phosphoserine phosphatase (NCU02004), Neurospora crassa

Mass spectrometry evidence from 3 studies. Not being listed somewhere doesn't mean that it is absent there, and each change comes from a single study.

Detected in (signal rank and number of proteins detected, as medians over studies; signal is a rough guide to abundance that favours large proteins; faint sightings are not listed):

- cultured cells | rank 1100 of 3200 (2 studies, 990 to 1300)
- conidia | rank 1500 of 3600 (1 study)
- mycelium | rank 1700 of 3600 (1 study)